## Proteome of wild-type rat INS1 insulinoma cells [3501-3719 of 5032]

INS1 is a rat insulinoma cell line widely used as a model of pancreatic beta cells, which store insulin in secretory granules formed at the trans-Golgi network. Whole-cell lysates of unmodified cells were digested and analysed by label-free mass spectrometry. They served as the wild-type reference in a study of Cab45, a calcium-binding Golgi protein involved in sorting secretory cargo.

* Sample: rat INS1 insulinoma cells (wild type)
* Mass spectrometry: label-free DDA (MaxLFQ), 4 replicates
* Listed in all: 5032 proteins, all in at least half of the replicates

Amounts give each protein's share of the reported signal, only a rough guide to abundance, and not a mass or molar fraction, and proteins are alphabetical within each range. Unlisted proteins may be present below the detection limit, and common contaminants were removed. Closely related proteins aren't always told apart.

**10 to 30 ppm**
* Amine oxidase (4930438A08Rikl) [F1LUP3]
* A0A0G2K0C5
* Alanine--tRNA ligase, mitochondrial (Aars2) [D3ZX08]
* ATP-binding cassette sub-family A member 2 (Abca2) [Q9ESR9]
* Actin-like protein 6B (Actl6b) [P86173]
* ADP-dependent glucokinase (Adpgk) [G3V784]
* A-kinase anchor protein 1, mitochondrial (Akap1) [O88884]
* A-kinase anchoring protein 17A (Akap17a) [F1MAF2]
* Anaphase-promoting complex subunit 5 (Anapc5) [A1L1K3]
* Ap1s1 [B5DFI3]
* Adaptor protein, phosphotyrosine interacting with PH domain and leucine zipper 1 (Appl1) [D3ZWA8]
* Aprataxin (Aptx) [Q8K4H4]
* AT-rich interactive domain-containing protein 4B (Arid4b) [Q9JKB5]
* Armadillo repeat-containing protein 10 (Armc10) [B1WBW4]
* Plasma membrane calcium-transporting ATPase 2 (Atp2b2) [P11506]
* Beta-2-microglobulin (B2m) [P07151]
* Protein BEX1-like (Bex1) [A0A096MIT8]
* Bromodomain containing 3 (Brd3) [D3ZWU1]
* Bone marrow stromal antigen 2 (Bst2) [Q811A2]
* Calpain-5 (Capn5) [G3V7U6]
* Cyclin-K (Ccnk) [A1L1L5]
* Cadherin-4 (Cdh4) [A0A0G2K728]
* Cyclin-dependent kinase 9 (Cdk9) [Q641Z4]
* Centrosomal protein 131 (Cep131) [D4AEL8]
* Centrosomal protein of 41 kDa (Cep41) [Q4KM37]
* CGG triplet repeat binding protein 1 (Cggbp1) [D4ADB4]
* Chek2 [Q9R019]
* Choline/ethanolamine kinase (Chkb) [O54783]
* Calcineurin B homologous protein 1 (Chp1) [P61023]
* Conserved oligomeric Golgi complex subunit 7 (Cog7) [Q3T1G7]
* COMM domain-containing protein 3 (Commd3) [Q6P9U3]
* Coronin-1A (Coro1a) [Q91ZN1]
* Copine-2 (Cpne2) [F1M1L9]
* C-terminal-binding protein 2 (Ctbp2) [Q9EQH5]
* Deoxycytidine kinase (Dck) [P48769]
* ATP-dependent RNA helicase (Ddx31) [G3V9V8]
* Microprocessor complex subunit DGCR8 (Dgcr8) [D4A2G4]
* Dehydrogenase/reductase 7 (Dhrs7) [D4A0T8]
* Disco-interacting protein 2 homolog B (Dip2b) [A0A0G2JY22]
* DnaJ heat shock protein family (Hsp40) member B4 (Dnajb4) [Q5XIP0]
* Deoxynucleotidyltransferase terminal-interacting protein 1 (Dnttip1) [Q91Y53]
* Dynein light chain 1, cytoplasmic (Dynll1) [P63170]
* EH domain binding protein 1 (Ehbp1) [F1LVX2]
* EH-domain containing 4 (Ehd4) [Q8R3Z7]
* Exocyst complex component 3 (Exoc3) [Q62825]
* FAT atypical cadherin 1 (Fat1) [G3V9W9]
* Protein FRA10AC1 homolog (Fra10ac1) [Q5FVF1]
* Ferric-chelate reductase 1 (Frrs1) [D4A8Z3]
* Fibrous sheath-interacting protein 1 (Fsip1) [Q66H16]
* Glutamine amidotransferase-like class 1 domain-containing protein 1 (Gatd1) [D3ZVI9]
* Glycerophosphodiester phosphodiesterase 1 (Gde1) [Q9JL55]
* DNA replication complex GINS protein SLD5 (Gins4) [Q499W2]
* PDZ domain-containing protein GIPC1 (Gipc1) [Q9Z254]
* Gnptg [B0BNH1]
* Protein GOLM2 (Golm2) [D3ZW58]
* GPN-loop GTPase (Gpn1) [B1WBZ7]
* General transcription factor IIIC subunit 3 (Gtf3c3) [D4A7Q9]
* Very-long-chain (3R)-3-hydroxyacyl-CoA dehydratase (Hacd3) [D4ABI7]
* HEAT repeat-containing protein 1 (Heatr1) [D3ZL86]
* Holocarboxylase synthetase (Hlcs) [D4AA38]
* Heme oxygenase 1 (Hmox1) [P06762]
* Hook microtubule-tethering protein 2 (Hook2) [E9PTX3]
* Hippocalcin-like protein 1 (Hpcal1) [P62749]
* GTPase HRas (Hras) [P20171]
* Interferon gamma induced GTPase (Igtp) [A0A0G2K471]
* Interleukin-6 receptor subunit beta (Il6st) [P40190]
* IQ domain-containing protein E (Iqce) [D4ADQ3]
* Integral membrane protein 2B (Itm2b) [Q5XIE8]
* LIM domain binding 1 (Ldb1) [D3ZT89]
* LIM and calponin homology domains 1 (Limch1) [F1M392]
* Lipase maturation factor 2 (Lmf2) [A1L1J9]
* M0R6W5
* S-adenosylmethionine synthase isoform type-1 (Mat1a) [P13444]
* Maternal embryonic leucine zipper kinase (Melk) [D4A6T6]
* MLLT1, super elongation complex subunit (Mllt1) [M0R462]
* Metabolism of cobalamin associated B (Mmab) [M0R959]
* Motor neuron and pancreas homeobox 1 (Mnx1) [M0R6D8]
* MOB kinase activator 2 (Mob2) [D3ZLX3]
* Mitochondrial rRNA methyltransferase 3 (Mrm3) [D3ZQG0]
* Large ribosomal subunit protein bL19m (Mrpl19) [D4A4A9]
* Large ribosomal subunit protein uL23m (Mrpl23) [Q63750]
* Mitochondrial ribosomal protein S11 (Mrps11) [D4A040]
* Small ribosomal subunit protein bS16m (Mrps16) [D4A7X1]
* Mitochondrial ribosomal protein S21 (Mrps21) [B2RYT0]
* N-alpha-acetyltransferase 11 (Naa11) [Q4V8K3]
* N(alpha)-acetyltransferase 16, NatA auxiliary subunit (Naa16) [M0RC73]
* Alpha-N-acetylglucosaminidase (Naglu) [D3ZZL3]
* NADH dehydrogenase [ubiquinone] 1 beta subcomplex subunit 4 (Ndufb4) [F1LPG5]
* Nuclear transcription factor, X-box binding-like 1 (Nfxl1) [F1LNF3]
* Nuclear transcription factor Y subunit alpha (Nfya) [P18576]
* 60S ribosomal export protein NMD3 (Nmd3) [F6PUQ7]
* Nucleolar protein 8 (Nol8) [M0RDX9]
* Bis(5'-nucleosyl)-tetraphosphatase [asymmetrical] (Nudt2) [Q6PEC0]
* Nucleoporin 160 (Nup160) [D3ZBL6]
* Nucleoporin NUP35 (Nup35) [Q68FY1]
* Peroxisomal ATPase PEX1 (Pex1) [D3ZZB2]
* Peroxisomal biogenesis factor 3 (Pex3) [Q9JJK4]
* Phosphorylase b kinase regulatory subunit (Phkb) [A0A0G2K9C8]
* PH domain leucine-rich repeat-containing protein phosphatase 2 (Phlpp2) [D4A254]
* Phosphatidylinositol 4-kinase beta (Pi4kb) [O08561]
* Phosphatidylinositol 5-phosphate 4-kinase type-2 beta (Pip4k2b) [O88377]
* Type 2 phosphatidylinositol 4,5-bisphosphate 4-phosphatase (Pip4p2) [Q4V888]
* RING-type E3 ubiquitin transferase (Pja1) [Q66HF7]
* Putative phospholipase B-like 2 (Plbd2) [Q4QQW8]
* Pleckstrin homology domain containing A1 (Plekha1) [A1A5P7]
* PNMA family member 2 (Pnma2) [D4A068]
* Protein phosphatase 1 regulatory subunit 14B (Ppp1r14b) [Q8K3F3]
* Protein arginine N-methyltransferase 7 (Prmt7) [Q5U4E8]
* Pentatricopeptide repeat-containing protein 1, mitochondrial (Ptcd1) [A2VD13]
* Periodic tryptophan protein 2 homolog (Pwp2) [D3ZV54]
* Paxillin (Pxn) [Q66H76]
* Queuosine 5'-phosphate N-glycosylase/hydrolase (Qng1) [F7FM32]
* Glutamine-rich 1 (Qrich1) [A0A0G2JX16]
* Probable arginine--tRNA ligase, mitochondrial (Rars2) [F7FFR1]
* Ras GTPase-activating protein 3 (Rasa3) [Q9QYJ2]
* Ribosomal biogenesis factor (Rbis) [D3ZXR6]
* RNA-binding protein 42 (Rbm42) [Q6AXT7]
* RAB11-binding protein RELCH (Relch) [D3ZJ01]
* E3 ubiquitin-protein ligase RING1 (Ring1) [Q6MGB6]
* Regulator of microtubule dynamics protein 3 (Rmdn3) [Q66H15]
* Rpo1-3 [Q4G058]
* Ribosomal RNA processing 1 (Rrp1) [Q5M9F3]
* RUN domain-containing protein 3A (Rundc3a) [F1LRZ9]
* Sterile alpha motif domain containing 4B (Samd4b) [D4A769]
* Syndecan-1 (Sdc1) [P26260]
* Sentrin-specific protease 7 (Senp7) [D3ZF42]
* Endophilin-A1 (Sh3gl2) [O35179]
* Shiftless antiviral inhibitor of ribosomal frameshifting protein homolog (Shfl) [Q5RJN4]
* Sigma non-opioid intracellular receptor 1 (Sigmar1) [Q9R0C9]
* Histone RNA hairpin-binding protein (Slbp) [B3DM97]
* Mitochondrial adenyl nucleotide antiporter SLC25A25 (Slc25a25) [Q8K3P6]
* Solute carrier family 29 member 4 (Slc29a4) [F1M2Y4]
* Acetyl-coenzyme A transporter 1 (Slc33a1) [Q6AYY8]
* Slc35b2 [Q497A2]
* Synaptosomal-associated protein 23 (Snap23) [O70377]
* Sp3 transcription factor (Sp3) [A0A0G2K5M1]
* Sphk2 [Q6AYB2]
* Serine palmitoyltransferase 1 (Sptlc1) [D4A2H2]
* non-specific serine/threonine protein kinase (Srpk2) [A0A0G2JX62]
* Inactive C-alpha-formylglycine-generating enzyme 2 (Sumf2) [Q5BK78]
* TATA-box binding protein associated factor 4 (Taf4) [A0A0G2K849]
* Tudor domain-containing protein 7 (Tdrd7) [Q9R1R4]
* Telomeric repeat-binding factor 2-interacting protein 1 (Terf2ip) [Q5EAN7]
* Threonine synthase-like 1 (Thnsl1) [E9PTK4]
* THUMP domain containing 1 (Thumpd1) [A0A0G2JZB6]
* Translocase of inner mitochondrial membrane 17b (Timm17b) [D4ACA5]
* Tight junction protein 3 (Tjp3) [D3Z8G7]
* TLE family member 5 (Tle5) [P63003]
* Transmembrane protein 106B (Tmem106b) [Q6AYA5]
* Transmembrane protein 11, mitochondrial (Tmem11) [B0BN86]
* Transmembrane protein 126A (Tmem126a) [Q5HZA9]
* Transmembrane protein 41B (Tmem41b) [Q5FVN2]
* Tropomodulin-2 (Tmod2) [P70566]
* Mitochondrial import receptor subunit TOM20 homolog (Tomm20) [Q62760]
* Torsin-2A (Tor2a) [Q6AYR4]
* E3 ubiquitin-protein ligase TRIM21 (Trim21) [D4ACF2]
* Triple functional domain protein (Trio) [F1M0Z1]
* Tetratricopeptide repeat protein 9C (Ttc9c) [Q6P5P3]
* E3 ubiquitin-protein ligase (Ubr1) [D3ZQC6]
* Unk zinc finger (Unk) [D3ZV40]
* Ubiquitin carboxyl-terminal hydrolase (Usp8) [D3ZN39]
* Vstm2l [D3ZDJ6]
* WD repeat-containing protein 26 (Wdr26) [F1LTR1]
* WIZ zinc finger (Wiz) [D3ZQQ2]
* Xrcc4 [Q5XI44]
* Ythdc2 [D3ZIV8]
* Zinc finger and BTB domain-containing protein 7A (Zbtb7a) [Q9QZ48]
* Zinc finger CCCH-type containing 4 (Zc3h4) [D3ZVW3]
* Zinc finger CCCH-type containing 7B (Zc3h7b) [A0A0G2K214]
* Zinc finger protein 275 (Zfp275) [D3ZRH5]
* Zinc finger protein, multitype 1 (Zfpm1) [D4A168]

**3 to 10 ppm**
* Axin interactor, dorsalization-associated protein (Aida) [B1WBV1]
* CD166 antigen (Alcam) [O35112]
* ADP-ribosylation factor-like protein 6 (Arl6) [B1WC73]
* Translocase of inner mitochondrial membrane 29 (Carm1) [D3ZEG8]
* CCZ1 homolog, vacuolar protein trafficking and biogenesis associated (Ccz1) [A0A140UHX9]
* Phosphatidate cytidylyltransferase 2 (Cds2) [Q91XU8]
* CLIP-associating protein 2 (Clasp2) [Q99JD4]
* poly(A)-specific ribonuclease (Cnot6l) [F1M642]
* Protein dispatched homolog 2 (Disp2) [D3ZBZ6]
* A-type potassium channel modulatory protein DPP6 (Dpp6) [P46101]
* Ecotropic viral integration site 5-like (Evi5l) [D3ZXM4]
* GLI pathogenesis-related 2 (Glipr2) [F1M5V2]
* Phospholysine phosphohistidine inorganic pyrophosphate phosphatase (Lhpp) [Q5I0D5]
* LIM domain-containing protein 2 (Limd2) [Q4KM31]
* LOC100909715 [D4A3X1]
* alpha-1,2-Mannosidase (Man1a2) [D3ZR49]
* Mitogen-activated protein kinase kinase kinase 7 (Map3k7) [P0C8E4]
* H/ACA ribonucleoprotein complex non-core subunit NAF1 (Naf1) [Q52KK4]
* Complex I intermediate-associated protein 30, mitochondrial (Ndufaf1) [F1LWG4]
* Neurofilament heavy polypeptide (Nefh) [P16884]
* Ribosome quality control complex subunit NEMF (Nemf) [A0A0G2K9F2]
* Neuroguidin (Ngdn) [D3ZBL3]
* Nucleolar protein 10 (Nol10) [Q66H99]
* OCIA domain-containing protein 1 (Ociad1) [Q5XIG4]
* Oxysterol-binding protein (Osbpl8) [A0A0G2JXN8]
* CDP-diacylglycerol--glycerol-3-phosphate 3-phosphatidyltransferase (Pgs1) [D4A5W8]
* Phosphorylase b kinase regulatory subunit alpha, skeletal muscle isoform (Phka1) [Q64649]
* Plakophilin-2 (Pkp2) [F1M7L9]
* Procollagen-lysine,2-oxoglutarate 5-dioxygenase 1 (Plod1) [Q63321]
* RNA polymerase I subunit E (Polr1e) [B0BN64]
* Ppp2r5c [D4A1A5]
* RAB22A, member RAS oncogene family (Rab22a) [A0A0G2K3Z3]
* Mitochondrial Rho GTPase 2 (Rhot2) [Q7TSA0]
* Ring finger protein 213 (Rnf213) [F1M0R1]
* Ribosomal protein S6 kinase (Rps6ka4) [D3ZSB7]
* Sodium- and chloride-dependent taurine transporter (Slc6a6) [P31643]
* Sorting nexin-15 (Snx15) [Q4V896]
* Sortilin-related receptor (Sorl1) [P0DSP1]
* TBC1 domain family, member 22a (Tbc1d22a) [D3Z994]
* Tex264 [Q5XIF0]
* Transmembrane protein 130 (Tmem130) [F1LMW0]
* Transmembrane protein 59 (Tmem59) [D3ZTP3]
* Torsin-3A (Tor3a) [Q5M936]
* Tubulin--tyrosine ligase (Ttl) [Q9QXJ0]
* E2 ubiquitin-conjugating enzyme (Ube2q1) [B2GV55]
* Uridine-cytidine kinase (Uck1) [B5DF24]
* tRNA (guanine-N(7)-)-methyltransferase non-catalytic subunit Wdr4 (Wdr4) [D4A0Q3]
* Zinc finger protein 687 (Zfp687) [D3ZT56]